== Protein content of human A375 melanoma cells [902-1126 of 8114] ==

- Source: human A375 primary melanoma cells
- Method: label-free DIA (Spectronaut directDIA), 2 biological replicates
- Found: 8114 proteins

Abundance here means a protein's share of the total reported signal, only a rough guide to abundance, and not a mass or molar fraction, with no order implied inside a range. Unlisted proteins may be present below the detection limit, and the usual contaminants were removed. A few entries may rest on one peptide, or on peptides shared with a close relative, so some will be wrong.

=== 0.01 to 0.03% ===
Iron-sulfur clusters transporter ABCB7, mitochondrial (ABCB7); ATP-binding cassette sub-family E member 1 (ABCE1); Palmitoyl-protein thioesterase ABHD10, mitochondrial (ABHD10); Acireductone dioxygenase (ADI1); Adenylate kinase isoenzyme 1 (AK1); Adenylate kinase 4, mitochondrial (AK4); A-kinase anchor protein 6 (AKAP6); Aldo-keto reductase family 1 member A1 (AKR1A1); Aldehyde dehydrogenase, mitochondrial (ALDH2); Fructose-bisphosphate aldolase C (ALDOC); AP-1 complex subunit beta-1 (AP1B1); Acylamino-acid-releasing enzyme (APEH); ADP-ribosylation factor GTPase-activating protein 1 (ARFGAP1); Actin-related protein 2/3 complex subunit 5 (ARPC5); Sodium/potassium-transporting ATPase subunit beta-3 (ATP1B3); ATPase inhibitor, mitochondrial (ATP5IF1); ATP synthase peripheral stalk subunit F6, mitochondrial (ATP5PF); V-type proton ATPase subunit B, brain isoform (ATP6V1B2); BAG family molecular chaperone regulator 3 (BAG3); Biliverdin reductase A (BLVRA); Ribosome biogenesis protein BRX1 homolog (BRIX1); Transcription factor BTF3 homolog 4 (BTF3L4); Uncharacterized protein C10orf67, mitochondrial (C10orf67).
Calpain-1 catalytic subunit (CAPN1); Calpain small subunit 1 (CAPNS1); Cell division cycle and apoptosis regulator protein 1 (CCAR1); CCN family member 3 (CCN3); Coiled-coil-helix-coiled-coil-helix domain-containing protein 2 (CHCHD2); Chondroitin sulfate synthase 2 (CHPF); Clathrin interactor 1 (CLINT1); Cytochrome c oxidase subunit 6C (COX6C); Copine-1 (CPNE1); Copine-3 (CPNE3); Casein kinase II subunit alpha (CSNK2A1); Casein kinase II subunit beta (CSNK2B); Cystatin-B (CSTB); Cathepsin D (CTSD); Cortactin-binding protein 2 (CTTNBP2); Protein CutA (CUTA); Cytochrome c1, heme protein, mitochondrial (CYC1); CYFIP-related Rac1 interactor B (CYRIB); Acyl-CoA-binding protein (DBI); ATP-dependent RNA helicase DDX1 (DDX1); ATP-dependent RNA helicase DDX18 (DDX18); ATP-dependent RNA helicase DDX42 (DDX42); Probable ATP-dependent RNA helicase DDX46 (DDX46).
2,4-dienoyl-CoA reductase [(3E)-enoyl-CoA-producing], mitochondrial (DECR1); DNA fragmentation factor subunit alpha (DFFA); Protein diaphanous homolog 1 (DIAPH1); Exosome complex exonuclease RRP44 (DIS3); DnaJ homolog subfamily B member 1 (DNAJB1); Dolichol-phosphate mannosyltransferase subunit 1 (DPM1); Dipeptidyl peptidase 3 (DPP3); Developmentally-regulated GTP-binding protein 1 (DRG1); D-aminoacyl-tRNA deacylase 1 (DTD1); Cytoplasmic dynein 1 heavy chain 1 (DYNC1H1); Probable rRNA-processing protein EBP2 (EBNA1BP2); Eukaryotic translation initiation factor 1 (EIF1); Eukaryotic translation initiation factor 1A, Y-chromosomal (EIF1AY); Eukaryotic translation initiation factor 3 subunit D (EIF3D); Eukaryotic translation initiation factor 3 subunit E (EIF3E); Eukaryotic translation initiation factor 3 subunit I (EIF3I); Eukaryotic translation initiation factor 3 subunit J (EIF3J); Eukaryotic translation initiation factor 3 subunit K (EIF3K); Eukaryotic translation initiation factor 3 subunit L (EIF3L); Eukaryotic translation initiation factor 5B (EIF5B); Echinoderm microtubule-associated protein-like 2 (EML2); Gamma-enolase (ENO2); Endoplasmic reticulum aminopeptidase 1 (ERAP1).
FAS-associated factor 1 (FAF1); Protein FAM162A (FAM162A); Protein FAM98A (FAM98A); Protein FAM98B (FAM98B); Pre-mRNA 3'-end-processing factor FIP1 (FIP1L1); Galactokinase (GALK1); Stalled ribosome sensor GCN1 (GCN1); Gamma-glutamylcyclotransferase (GGCT); Gamma-glutamyl hydrolase (GGH); Guanine nucleotide-binding protein G(i) subunit alpha-2 (GNAI2); Glyoxylate reductase/hydroxypyruvate reductase (GRHPR); Eukaryotic peptide chain release factor GTP-binding subunit ERF3A (GSPT1); Glutathione reductase, mitochondrial (GSR); Hydroxyacyl-coenzyme A dehydrogenase, mitochondrial (HADH); Host cell factor 1 (HCFC1); Histone deacetylase 1 (HDAC1); HEAT repeat-containing protein 1 (HEATR1); 3-hydroxyisobutyrate dehydrogenase, mitochondrial (HIBADH); HLA class I histocompatibility antigen, A alpha chain (HLA-A); HLA class II histocompatibility antigen, DR alpha chain (HLA-DRA); HLA class II histocompatibility antigen, DRB1 beta chain (HLA-DRB1); Heterogeneous nuclear ribonucleoprotein H2 (HNRNPH2); Hsp70-binding protein 1 (HSPBP1).
E3 ubiquitin-protein ligase HUWE1 (HUWE1); Hydrocephalus-inducing protein homolog (HYDIN); Intercellular adhesion molecule 1 (ICAM1); Isovaleryl-CoA dehydrogenase, mitochondrial (IVD); Jupiter microtubule associated homolog 1 (JPT1); Jupiter microtubule associated homolog 2 (JPT2); Kinesin-like protein KIF21A (KIF21A); Kinesin light chain 1 (KLC1); Importin subunit alpha-7 (KPNA6); LIM and SH3 domain protein 1 (LASP1); Leucine-rich repeat-containing protein 37B (LRRC37B); U6 snRNA-associated Sm-like protein LSm2 (LSM2); Luc7-like protein 3 (LUC7L3); Acyl-protein thioesterase 1 (LYPLA1); Melanoma-associated antigen D2 (MAGED2); MARCKS-related protein (MARCKSL1); Muscleblind-like protein 1 (MBNL1); Cell surface glycoprotein MUC18 (MCAM); DNA replication licensing factor MCM7 (MCM7); Malignant T-cell-amplified sequence 1 (MCTS1); NAD-dependent malic enzyme, mitochondrial (ME2); Methylmalonyl-CoA mutase, mitochondrial (MMUT); mRNA turnover protein 4 homolog (MRTO4).
Metastasis-associated protein MTA2 (MTA2); c-Myc-binding protein (MYCBP); Myeloid-derived growth factor (MYDGF); Myosin-10 (MYH10); Myosin-14 (MYH14); N-alpha-acetyltransferase 15, NatA auxiliary subunit (NAA15); NEDD8-activating enzyme E1 regulatory subunit (NAE1); Alpha-soluble NSF attachment protein (NAPA); Nuclear cap-binding protein subunit 1 (NCBP1); NADH dehydrogenase [ubiquinone] 1 alpha subcomplex subunit 2 (NDUFA2); NADH dehydrogenase [ubiquinone] 1 alpha subcomplex subunit 9, mitochondrial (NDUFA9); NADH dehydrogenase [ubiquinone] 1 alpha subcomplex assembly factor 2 (NDUFAF2); NADH-ubiquinone oxidoreductase 75 kDa subunit, mitochondrial (NDUFS1); NADH dehydrogenase [ubiquinone] iron-sulfur protein 8, mitochondrial (NDUFS8); Ubiquitin-like protein NEDD8 (NEDD8); Protein Niban 2 (NIBAN2); NIF3-like protein 1 (NIF3L1); Protein NipSnap homolog 1 (NIPSNAP1); Glycylpeptide N-tetradecanoyltransferase 1 (NMT1); Nucleolar complex protein 2 homolog (NOC2L); Nuclear transport factor 2 (NUTF2); Serine/threonine-protein kinase OSR1 (OXSR1); Platelet-activating factor acetylhydrolase IB subunit alpha1 (PAFAH1B3).
Polyadenylate-binding protein-interacting protein 1 (PAIP1); Programmed cell death protein 10 (PDCD10); Proline-, glutamic acid- and leucine-rich protein 1 (PELP1); Xaa-Pro dipeptidase (PEPD); Prefoldin subunit 4 (PFDN4); ATP-dependent 6-phosphofructokinase, liver type (PFKL); Glycerol-3-phosphate phosphatase (PGP); PHD finger-like domain-containing protein 5A (PHF5A); Mitochondrial-processing peptidase subunit alpha (PMPCA); Mitochondrial-processing peptidase subunit beta (PMPCB); Pyridoxine-5'-phosphate oxidase (PNPO); Polyribonucleotide nucleotidyltransferase 1, mitochondrial (PNPT1); Inorganic pyrophosphatase (PPA1); Amidophosphoribosyltransferase (PPAT); Peptidyl-prolyl cis-trans isomerase D (PPID); Polyglutamine-binding protein 1 (PQBP1); Prolyl endopeptidase (PREP); cAMP-dependent protein kinase type II-alpha regulatory subunit (PRKAR2A); Pre-mRNA-processing-splicing factor 8 (PRPF8); PC4 and SFRS1-interacting protein (PSIP1); 26S proteasome non-ATPase regulatory subunit 4 (PSMD4); Phosphoserine phosphatase (PSPH); Periodic tryptophan protein 2 homolog (PWP2).
Ras-related protein Rab-10 (RAB10); Ras-related protein Rab-14 (RAB14); Ras-related protein Rab-1B (RAB1B); Ras-related protein Rab-5A (RAB5A); RNA-binding protein 4B (RBM4B); E3 ubiquitin-protein ligase RBX1 (RBX1); Rho-related GTP-binding protein RhoC (RHOC); RNA-binding protein with serine-rich domain 1 (RNPS1); Replication protein A 70 kDa DNA-binding subunit (RPA1); Dolichyl-diphosphooligosaccharide--protein glycosyltransferase subunit 2 (RPN2); RRP12-like protein (RRP12); SUMO-activating enzyme subunit 1 (SAE1); Scaffold attachment factor B1 (SAFB); Serine--tRNA ligase, cytoplasmic (SARS1); Ribosome maturation protein SBDS (SBDS); Lysosome membrane protein 2 (SCARB2); Succinate dehydrogenase [ubiquinone] flavoprotein subunit, mitochondrial (SDHA); Vesicle-trafficking protein SEC22b (SEC22B); Protein transport protein Sec31A (SEC31A); Protein transport protein Sec61 subunit gamma (SEC61G); Alpha-1-antichymotrypsin (SERPINA3); Small glutamine-rich tetratricopeptide repeat-containing protein alpha (SGTA); Serine hydroxymethyltransferase, cytosolic (SHMT1).
Homeobox protein SIX5 (SIX5); Superkiller complex protein 8 (SKIC8); SWI/SNF complex subunit SMARCC1 (SMARCC1); Survival motor neuron protein (SMN1); U1 small nuclear ribonucleoprotein C (SNRPC); Small nuclear ribonucleoprotein Sm D1 (SNRPD1); Sorting nexin-5 (SNX5); Serine/arginine repetitive matrix protein 2 (SRRM2); Double-stranded RNA-binding protein Staufen homolog 1 (STAU1); Stomatin (STOM); Spermatid perinuclear RNA-binding protein (STRBP); Transcription elongation factor A protein 1 (TCEA1); Mitochondrial import inner membrane translocase subunit TIM44 (TIMM44); TIP41-like protein (TIPRL); Transmembrane protein 263 (TMEM263); Tropomodulin-3 (TMOD3); Mitochondrial import receptor subunit TOM20 homolog (TOMM20); Mitochondrial import receptor subunit TOM40 homolog (TOMM40); Tumor protein D52 (TPD52); Tripeptidyl-peptidase 2 (TPP2); Elongation factor Ts, mitochondrial (TSFM); Tubulin--tyrosine ligase-like protein 12 (TTLL12); Tubulin beta-3 chain (TUBB3).
Tubulin gamma-1 chain (TUBG1); Twinfilin-2 (TWF2); Thioredoxin domain-containing protein 12 (TXNDC12); Ubiquitin-associated protein 2-like (UBAP2L); Ubiquitin-conjugating enzyme E2 D2 (UBE2D2); Ubiquitin-conjugating enzyme E2 E1 (UBE2E1); UBX domain-containing protein 1 (UBXN1); Ubiquitin recognition factor in ER-associated degradation protein 1 (UFD1); Uridine 5'-monophosphate synthase (UMPS); Vinculin (VCL); Vacuolar protein sorting-associated protein 26A (VPS26A); Vacuolar protein sorting-associated protein VTA1 homolog (VTA1); von Willebrand factor A domain-containing protein 3B (VWA3B); WD repeat-containing protein 26 (WDR26); WASP homolog-associated protein with actin, membranes and microtubules (WHAMM); Xaa-Pro aminopeptidase 1 (XPNPEP1); Y-box-binding protein 3 (YBX3); 14-3-3 protein eta (YWHAH).